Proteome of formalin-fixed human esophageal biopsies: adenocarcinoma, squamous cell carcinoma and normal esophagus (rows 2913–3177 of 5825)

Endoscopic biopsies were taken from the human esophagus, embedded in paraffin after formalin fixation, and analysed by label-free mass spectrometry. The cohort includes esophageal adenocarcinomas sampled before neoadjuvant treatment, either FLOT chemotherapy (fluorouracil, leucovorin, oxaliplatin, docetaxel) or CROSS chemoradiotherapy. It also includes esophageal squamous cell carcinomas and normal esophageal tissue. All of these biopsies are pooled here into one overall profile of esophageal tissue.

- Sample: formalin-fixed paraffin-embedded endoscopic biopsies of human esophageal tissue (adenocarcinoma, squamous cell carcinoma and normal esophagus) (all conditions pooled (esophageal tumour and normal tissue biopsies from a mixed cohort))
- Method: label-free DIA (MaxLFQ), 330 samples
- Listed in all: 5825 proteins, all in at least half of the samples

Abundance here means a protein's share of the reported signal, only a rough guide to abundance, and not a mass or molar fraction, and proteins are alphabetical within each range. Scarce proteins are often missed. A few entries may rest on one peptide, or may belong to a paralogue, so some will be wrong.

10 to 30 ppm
- AARS2 [Q5JTZ9]
- ABCB7 [O75027]
- ACBD5 [Q5T8D3]
- ACSF2 [Q96CM8]
- ACY1 [Q03154]
- AFG2A [Q8NB90]
- AGT [P01019]
- AIF1 [P55008]
- ANO10 [Q9NW15]
- AP1M1 [Q9BXS5]
- ARHGEF16 [Q5VV41]
- ARHGEF6 [Q15052]
- ARL8A [Q96BM9]
- ARMC10 [Q8N2F6]
- ARMCX3 [Q9UH62]
- ASMTL [O95671]
- ASPN [Q9BXN1]
- ATG7 [O95352]
- ATP2B1 [P20020]
- ATP6AP1 [Q15904]
- ATP9A [O75110]
- BCL7C [Q8WUZ0]
- BIN1 [O00499]
- C1D [Q13901]
- C1QBP [Q07021]
- C2 [P06681]
- C6 [P13671]
- C8G [P07360]
- CAPN5 [O15484]
- CAPN7 [Q9Y6W3]
- CASP6 [P55212]
- CASP8 [Q14790]
- CCDC86 [Q9H6F5]
- CDC42BPG [Q6DT37]
- CDC42EP1 [Q00587]
- CDC73 [Q6P1J9]
- CEACAM7 [Q14002]
- CELF2 [O95319]
- CES1 [P23141]
- CGGBP1 [Q9UFW8]
- CIAO1 [O76071]
- CLDN18 [P56856]
- CLEC3B [P05452]
- COA6 [Q5JTJ3]
- COG4 [Q9H9E3]
- COMMD3 [Q9UBI1]
- COQ6 [Q9Y2Z9]
- COX20 [Q5RI15]
- CPSF3 [Q9UKF6]
- CSTF3 [Q12996]
- CTDP1 [Q9Y5B0]
- CUL1 [Q13616]
- CWC22 [Q9HCG8]
- DDX18 [Q9NVP1]
- DDX41 [Q9UJV9]
- DDX60 [Q8IY21]
- DECR2 [Q9NUI1]
- DHCR7 [Q9UBM7]
- DHX29 [Q7Z478]
- DIMT1 [Q9UNQ2]
- DNAH11 [Q96DT5]
- DOCK6 [Q96HP0]
- DPP7 [Q9UHL4]
- DPYD [Q12882]
- DTX3L [Q8TDB6]
- DUT [P33316]
- EIF3M [Q7L2H7]
- ELP1 [O95163]
- EMC4 [Q5J8M3]
- EMC7 [Q9NPA0]
- EPB42 [P16452]
- EPCAM [P16422]
- EPN1 [Q9Y6I3]
- EPS8 [Q12929]
- ERC1 [Q8IUD2]
- ERGIC3 [Q9Y282]
- ERI3 [O43414]
- ETFDH [Q16134]
- EXOC1 [Q9NV70]
- EXOC7 [Q9UPT5]
- EXOSC8 [Q96B26]
- FCGRT [P55899]
- FERMT1 [Q9BQL6]
- FKBP9 [O95302]
- FRG1 [Q14331]
- FUT8 [Q9BYC5]
- FXYD3 [Q14802]
- FYCO1 [Q9BQS8]
- GGT3P/GGT1 [A6NGU5]
- GHITM [Q9H3K2]
- GNB1 [P62873]
- GNE [Q9Y223]
- GOLPH3L [Q9H4A5]
- GORASP2 [Q9H8Y8]
- GPKOW [Q92917]
- GPX4 [P36969]
- GRIPAP1 [Q4V328]
- GSTZ1 [O43708]
- GTF3C5 [Q9Y5Q8]
- HBS1L [Q9Y450]
- HDHD5 [Q9BXW7]
- HECTD1 [Q9ULT8]
- HLA-DPB1 [P04440]
- HLA-DQB1 [P01920]
- HMGCS1 [Q01581]
- HTT [P42858]
- IFITM2 [Q01629]
- IGHA2 [P01877]
- IGLV3-9 [A0A075B6K5]
- IKBKB [O14920]
- IL18 [Q14116]
- IL4I1 [Q96RQ9]
- INPP1 [P49441]
- INTS13 [Q9NVM9]
- ITGB3 [P05106]
- ITSN2 [Q9NZM3]
- IWS1 [Q96ST2]
- KDM2A [Q9Y2K7]
- KIAA2013 [Q8IYS2]
- KPNA2 [P52292]
- LANCL2 [Q9NS86]
- LMAN2L [Q9H0V9]
- LPCAT4 [Q643R3]
- LRFN3 [Q9BTN0]
- LSM14B [Q9BX40]
- LUC7L [Q9NQ29]
- MACROH2A2 [Q9P0M6]
- MAP1B [P46821]
- MAPKAPK2 [P49137]
- MCMBP [Q9BTE3]
- MGLL [Q99685]
- MIA2 [Q96PC5]
- MIEN1 [Q9BRT3]
- MMGT1 [Q8N4V1]
- MOB2 [Q70IA6]
- MPRIP [Q6WCQ1]
- MRPL39 [Q9NYK5]
- MTHFD2 [P13995]
- MTPAP [Q9NVV4]
- MTPN [P58546]
- MYO5B [Q9ULV0]
- NACC1 [Q96RE7]
- NADK2 [Q4G0N4]
- NADSYN1 [Q6IA69]
- NBN [O60934]
- NDRG3 [Q9UGV2]
- NDUFA3 [O95167]
- NDUFS6 [O75380]
- NFS1 [Q9Y697]
- NHERF2 [Q15599]
- NIFK [Q9BYG3]
- NIPBL [Q6KC79]
- NMT1 [P30419]
- NPC1 [O15118]
- NT5C [Q8TCD5]
- NUDT19 [A8MXV4]
- NUP214 [P35658]
- OGA [O60502]
- OSGEP [Q9NPF4]
- P4HA2 [O15460]
- PACSIN3 [Q9UKS6]
- PARP14 [Q460N5]
- PCNP [Q8WW12]
- PCYT2 [Q99447]
- PDLIM2 [Q96JY6]
- PDP1 [Q9P0J1]
- PGLYRP1 [O75594]
- PIGU [Q9H490]
- PIK3C2A [O00443]
- PIK3R4 [Q99570]
- PIP [P12273]
- PLCD1 [P51178]
- PLEKHA6 [Q9Y2H5]
- PLRG1 [O43660]
- PNKD [Q8N490]
- POLR1A [O95602]
- PON2 [Q15165]
- PPIL4 [Q8WUA2]
- PPP1R9B [Q96SB3]
- PPP2R5A [Q15172]
- PRCP [P42785]
- PRP4K [Q13523]
- PSPH [P78330]
- PUS7 [Q96PZ0]
- PWP2 [Q15269]
- PYCR1 [P32322]
- RAB5A [P20339]
- RACGAP1 [Q9H0H5]
- RAI14 [Q9P0K7]
- RBM17 [Q96I25]
- RBM42 [Q9BTD8]
- RBM7 [Q9Y580]
- RCOR1 [Q9UKL0]
- RETSAT [Q6NUM9]
- RFC5 [P40937]
- RIOX1 [Q9H6W3]
- RIOX2 [Q8IUF8]
- RNMT [O43148]
- RPA3 [P35244]
- RPF2 [Q9H7B2]
- RPS15 [P62841]
- RRP1B [Q14684]
- SARS2 [Q9NP81]
- SCRN2 [Q96FV2]
- SDF4 [Q9BRK5]
- SERF2 [P84101]
- SERPINA4 [P29622]
- SGTA [O43765]
- SHOC2 [Q9UQ13]
- SHPRH [Q149N8]
- SIAE [Q9HAT2]
- SIN3A [Q96ST3]
- SLC12A4 [Q9UP95]
- SLC16A3 [O15427]
- SLC1A4 [P43007]
- SLC30A1 [Q9Y6M5]
- SLC44A1 [Q8WWI5]
- SMAD2 [Q15796]
- SMARCE1 [Q969G3]
- SNX15 [Q9NRS6]
- SPG21 [Q9NZD8]
- SPN [P16150]
- STAB1 [Q9NY15]
- STARD3NL [O95772]
- STAT5B [P51692]
- STRN [O43815]
- STX12 [Q86Y82]
- STX16 [O14662]
- SUN2 [Q9UH99]
- SYK [P43405]
- SYMPK [Q92797]
- TAF9 [Q16594]
- TANC1 [Q9C0D5]
- TBC1D5 [Q92609]
- TBL1XR1 [Q9BZK7]
- THSD4 [Q6ZMP0]
- TIMM9 [Q9Y5J7]
- TLE3 [Q04726]
- TLN2 [Q9Y4G6]
- TMED3 [Q9Y3Q3]
- TMUB1 [Q9BVT8]
- TOR1B [O14657]
- TP53RK [Q96S44]
- TRADD [Q15628]
- TRAF6 [Q9Y4K3]
- TRIM47 [Q96LD4]
- UBR1 [Q8IWV7]
- UBR5 [O95071]
- USP12/USP46 [O75317]
- UTP25 [Q68CQ4]
- VAMP7 [P51809]
- VPS11 [Q9H270]
- VPS16 [Q9H269]
- VPS28 [Q9UK41]
- VPS53 [Q5VIR6]
- WASH3P/WASH2P [C4AMC7]
- WDFY1 [Q8IWB7]
- WDR3 [Q9UNX4]
- WDR33 [Q9C0J8]
- WDR44 [Q5JSH3]
- WDR46 [O15213]
- WLS [Q5T9L3]
- WNK1 [Q9H4A3]
- ZNF598 [Q86UK7]
- ZNF638 [Q14966]